Cupriavidus metallidurans metK (S-adenosylmethionine synthase)

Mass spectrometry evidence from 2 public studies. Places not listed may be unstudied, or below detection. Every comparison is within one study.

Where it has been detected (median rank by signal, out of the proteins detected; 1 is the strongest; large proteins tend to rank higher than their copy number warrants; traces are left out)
cultured cells; #61 of 1900 (2 studies, 21 to 100)

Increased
copper ions (2 days) vs untreated [Cupriavidus metallidurans CH34 cells in mineral water]: 3.3-fold (n=3)
copper ions (3 days) vs untreated [Cupriavidus metallidurans CH34 cells in mineral water]: 2.9-fold (n=3)
copper ions (4 days) vs untreated [Cupriavidus metallidurans CH34 cells in mineral water]: 3.1-fold (n=3)